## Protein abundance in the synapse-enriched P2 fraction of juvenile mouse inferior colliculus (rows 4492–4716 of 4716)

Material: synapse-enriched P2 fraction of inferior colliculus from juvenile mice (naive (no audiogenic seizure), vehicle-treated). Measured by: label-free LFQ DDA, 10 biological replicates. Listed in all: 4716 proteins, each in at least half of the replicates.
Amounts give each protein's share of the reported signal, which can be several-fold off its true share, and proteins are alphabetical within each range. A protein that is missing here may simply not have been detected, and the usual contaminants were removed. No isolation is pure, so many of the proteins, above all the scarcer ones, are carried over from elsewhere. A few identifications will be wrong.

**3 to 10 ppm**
Uncharacterized protein C1orf21 homolog (1700025G04Rik); Aladin (Aaas); ATP-binding cassette sub-family A member 9 (Abca9); ATP-dependent translocase ABCB1 (Abcb1a); Double-stranded RNA-specific editase 1 (Adarb1); Adhesion G protein-coupled receptor B2 (Adgrb2); Mitochondrial inner membrane m-AAA protease component AFG3L1 (Afg3l1); Protein argonaute-3 (Ago3); Ankyrin repeat domain-containing protein 13D (Ankrd13d); Adenine nucleotide translocase lysine N-methyltransferase (Antkmt); Amyloid beta A4 precursor protein-binding family B member 1-interacting protein (Apbb1ip); Amyloid beta precursor like protein 1 (Aplp1); Apolipoprotein A-IV (Apoa4); ADP-ribosylation factor-like protein 4C (Arl4c); Acid-sensing ion channel 4 (Asic4); Phospholipid-transporting ATPase IH (Atp11a); Probable phospholipid-transporting ATPase IIB (Atp9b); BRISC and BRCA1-A complex member 1 (Babam1); BAG family molecular chaperone regulator 1 (Bag1); BAG family molecular chaperone regulator 3 (Bag3); BBSome complex member BBS2 (Bbs2); Pre-mRNA-splicing factor SPF27 (Bcas2); Bcl-2-associated transcription factor 1 (Bclaf1); Bone morphogenetic protein receptor type-1A (Bmpr1a); BolA-like protein 1 (Bola1); BRCA1-associated protein (Brap).
BMP/retinoic acid-inducible neural-specific protein 3 (Brinp3); Carbonic anhydrase 1 (Ca1); VWFA and cache domain-containing protein 1 (Cachd1); Voltage-dependent T-type calcium channel subunit alpha (Cacna1i); Caldesmon 1 (Cald1); Macrophage-capping protein (Capg); Cytosolic arginine sensor for mTORC1 subunit 2 (Castor2); Chromobox protein homolog 1 (Cbx1); Coiled-coil domain-containing protein 32 (Ccdc32); Cadherin-20 (Cdh20); Cyclin-dependent kinase 9 (Cdk9); Centrosomal protein of 131 kDa (Cep131); Centrosomal protein of 97 kDa (Cep97); CGG triplet repeat-binding protein 1 (Cggbp1); Cell growth regulator with EF hand domain protein 1 (Cgref1); Chondroadherin-like protein (Chadl); Beta-chimaerin (Chn2); Claudin domain-containing protein 1 (Cldnd1); C-type lectin domain family 10 member A (Clec10a); CAP-Gly domain-containing linker protein 4 (Clip4); CCR4-NOT transcription complex subunit 7 (Cnot7); Protein canopy homolog 4 (Cnpy4); Conserved oligomeric Golgi complex subunit 3 (Cog3); Conserved oligomeric Golgi complex subunit 7 (Cog7); Coilin (Coil); Collagen alpha-3(VI) chain (Col6a3).
Coenzyme Q-binding protein COQ10 homolog B, mitochondrial (Coq10a); Heme A synthase COX15 (Cox15); Cleavage and polyadenylation specificity factor subunit 7 (Cpsf7); Transcriptional repressor CTCF (Ctcf); Beta-catenin-interacting protein 1 (Ctnnbip1); Cytochrome P450 20A1 (Cyp20a1); Cytochrome P450 7B1 (Cyp7b1); Neuronal migration protein doublecortin (Dcx); ATP-dependent RNA helicase DDX19A (Ddx19a); GATOR1 complex protein DEPDC5 (Depdc5); H/ACA ribonucleoprotein complex subunit DKC1 (Dkc1); DnaJ homolog subfamily C member 18 (Dnajc18); DnaJ homolog subfamily C member 2 (Dnajc2); Dysferlin (Dysf); EF-hand calcium-binding domain-containing protein 14 (Efcab14); Eukaryotic translation initiation factor 2 subunit 3, Y-linked (Eif2s3y); Zinc phosphodiesterase ELAC protein 2 (Elac2); Glutamyl aminopeptidase (Enpep); Glutamate-rich protein 5 (Erich5); Exonuclease 3'-5' domain-containing protein 2 (Exd2); Exosome complex component RRP4 (Exosc2); Protein FAM185A (Fam185a); F-box only protein 22 (Fbxo22); Fermitin family homolog 3 (Fermt3); Pre-mRNA 3'-end-processing factor FIP1 (Fip1l1); Leucine-rich repeat transmembrane protein FLRT3 (Flrt3).
Protein FMC1 homolog (Fmc1); FERM domain-containing protein 8 (Frmd8); UAP56-interacting factor (Fyttd1); GRB2-associated-binding protein 2 (Gab2); Large ribosomal subunit protein mL64 (Gadd45gip1); N-acetylgalactosamine-6-sulfatase (Galns); GTPase-activating Rap/Ran-GAP domain-like protein 3 (Garnl3); Glomulin (Glmn); RNA-binding protein 14 (Gm21992); Golgi SNAP receptor complex member 2 (Gosr2); G protein regulated inducer of neurite outgrowth 2 (Gprin2); Protein Aster-A (Gramd1a); G protein-coupled receptor kinase 3 (Grk3); Hematopoietic lineage cell-specific protein (Hcls1); 17S U2 SnRNP complex component HTATSF1 (Htatsf1); Intercellular adhesion molecule 1 (Icam1); Interleukin-6 receptor subunit beta (Il6st); Interferon regulatory factor 3 (Irf3); Jupiter microtubule associated homolog 2 (Jpt2); Calsenilin (Kcnip3); Kinesin light chain 4 (Klc4); Kinase suppressor of Ras 2 (Ksr2); Laminin subunit gamma-1 (Lamc1); LIM and senescent cell antigen-like-containing domain protein 1 (Lims1/Lims2); Leucine-rich repeat and calponin homology domain-containing protein 1 (Lrch1); Leucine-rich repeat transmembrane neuronal protein 3 (Lrrtm3).
Leucine zipper putative tumor suppressor 3 (Lzts3); E3 ubiquitin-protein transferase MAEA (Maea); Mitogen-activated protein kinase kinase kinase 4 (Map3k4); Target of rapamycin complex 2 subunit MAPKAP1 (Mapkap1); [F-actin]-monooxygenase MICAL1 (Mical1); Vacuolar fusion protein MON1 homolog A (Mon1a); MAGUK p55 subfamily member 7 (Mpp7); Small ribosomal subunit protein uS12m (Mrps12); Bifunctional methylenetetrahydrofolate dehydrogenase/cyclohydrolase 2, mitochondrial (Mthfd2l); Myotubularin-related protein 12 (Mtmr12); Exosome RNA helicase MTR4 (Mtrex); Microsomal triglyceride transfer protein large subunit (Mttp); Microtubule-associated tumor suppressor candidate 2 homolog (Mtus2); Murinoglobulin-1 (Mug1); Mitochondrial ubiquitin ligase activator of NFKB 1 (Mul1); Major vault protein (Mvp); Unconventional myosin-IXa (Myo9a); Nuclear autoantigenic sperm protein (Nasp); RNA cytidine acetyltransferase (Nat10); Nucleoporin NDC1 (Ndc1); NADH dehydrogenase [ubiquinone] 1 alpha subcomplex assembly factor 3 (Ndufaf3); Neuropilin and tolloid-like protein 2 (Neto2); Merlin (Nf2); Nuclear factor 1 A-type (Nfia); Transcriptional repressor NF-X1 (Nfx1); Nucleolar protein 16 (Nop16).
NEDD8 ultimate buster 1 (Nub1); 8-oxo-dGDP phosphatase NUDT18 (Nudt18); Nuclear pore complex protein Nup93 (Nup93); tRNA N6-adenosine threonylcarbamoyltransferase (Osgep); Alpha-parvin (Parva); cAMP and cAMP-inhibited cGMP 3',5'-cyclic phosphodiesterase 10A (Pde10a); PHD finger-like domain-containing protein 5A (Phf5a); Phosphorylase b kinase gamma catalytic chain, skeletal muscle/heart isoform (Phkg1); Phytanoyl-CoA dioxygenase, peroxisomal (Phyh); PTB-containing, cubilin and LRP1-interacting protein (Pid1); Phospholipid phosphatase 4 (Plpp4); Nuclear inhibitor of protein phosphatase 1 (Ppp1r8); cGMP-dependent protein kinase 1 (Prkg1); Serine/threonine-protein kinase PRP4 homolog (Prp4k); Polypyrimidine tract-binding protein 3 (Ptbp3); Mitochondrial protein C2orf69 homolog (Q9D9H8); Ras-related C3 botulinum toxin substrate 2 (Rac2); RNA-binding protein 12 (Rbm12); RNA-binding protein 42 (Rbm42); Retinol-binding protein 1 (Rbp1); Regulator of chromosome condensation (Rcc1); Regulator of G-protein signaling 8 (Rgs8); Protein RIC-3 (Ric3); RILP-like protein 1 (Rilpl1); Regulating synaptic membrane exocytosis protein 2 (Rims2); Required for meiotic nuclear division protein 1 homolog (Rmnd1).
E3 ubiquitin-protein ligase RMND5A (Rmnd5a); Rho-associated protein kinase 1 (Rock1); Ribulose-phosphate 3-epimerase (Rpe); Regulation of nuclear pre-mRNA domain-containing protein 1A (Rprd1a); Arginine/serine-rich coiled-coil protein 2 (Rsrc2); RWD domain-containing protein 2A (Rwdd2a); Protein S100-A10 (S100a10); Protein S100-A11 (S100a11); Protein Smaug homolog 1 (Samd4a); Protein Smaug homolog 2 (Samd4b); Deoxynucleoside triphosphate triphosphohydrolase SAMHD1 (Samhd1); Histone deacetylase complex subunit SAP18 (Sap18); Protein transport protein Sec24A (Sec24a); Protein SERAC1 (Serac1); Serine hydrolase-like protein (Serhl); Leukocyte elastase inhibitor (Serpinb9); Sodium-dependent phosphate transporter 1 (Slc20a1); Mitochondrial adenyl nucleotide antiporter SLC25A24 (Slc25a24); Equilibrative nucleoside transporter 2 (Slc29a2); Solute carrier family 2, facilitated glucose transporter member 1 (Slc2a1); U5 small nuclear ribonucleoprotein 200 kDa helicase (Snrnp200); SNW domain-containing protein 1 (Snw1); Sorting nexin-15 (Snx15); Sorting nexin-8 (Snx8); Sperm-associated antigen 1 (Spag1); Sperm-associated antigen 7 (Spag7).
Testican-1 (Spock1); Serine palmitoyltransferase 1 (Sptlc1); Serine and arginine-rich splicing factor 11 (Srsf11); Single-stranded DNA-binding protein 3 (Ssbp3/Ssbp2); FACT complex subunit SSRP1 (Ssrp1); FACT complex subunit SPT16 (Supt16h); Transcription elongation factor SPT5 (Supt5h); DNA repair protein SWI5 homolog (Swi5); Deoxyribonuclease TATDN1 (Tatdn1); TBC1 domain family member 15 (Tbc1d15); TBC1 domain family member 20 (Tbc1d20); F-box-like/WD repeat-containing protein TBL1X (Tbl1x); Tectonin beta-propeller repeat containing 2 (Tecpr2); Protein-glutamine gamma-glutamyltransferase 2 (Tgm2); Transmembrane protein 132E (Tmem132e); Tensin-1 (Tns1); Torsin-1A-interacting protein 1 (Tor1aip1); E3 ubiquitin-protein ligase TRIP12 (Trip12); Activating signal cointegrator 1 (Trip4); tRNA methyltransferase 10 homolog C (Trmt10c); tRNA (guanine(27)-N(2))-dimethyltransferase (Trmt1l); Tubby protein (Tub); UDP-N-acetylhexosamine pyrophosphorylase-like protein 1 (Uap1l1); Ubiquitin-associated domain-containing protein 1 (Ubac1); Ubiquitin-associated protein 1 (Ubap1); UBX domain-containing protein 2B (Ubxn2b).
Uridine-cytidine kinase-like 1 (Uckl1); GATOR2 complex protein WDR24 (Wdr24); WD repeat-containing protein 5 (Wdr5); Xyloside xylosyltransferase 1 (Xxylt1); YLP motif-containing protein 1 (Ylpm1); Zinc finger matrin-type protein 3 (Zmat3); Zinc finger protein 638 (Znf638).

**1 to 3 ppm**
Annexin A1 (Anxa1); Diacylglycerol lipase-beta (Daglb); 3-hydroxy-3-methylglutaryl-coenzyme A reductase (Hmgcr); Immunoglobulin heavy constant mu (Ighm); Protein Niban 2 (Niban2); Nitric oxide synthase-interacting protein (Nosip); Phosphatidylserine synthase 1 (Ptdss1); Secretagogin (Scgn); Cytoplasmic 60S subunit biogenesis factor ZNF622 (Znf622).

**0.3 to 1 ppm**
Coagulation factor XIII A chain (F13a1).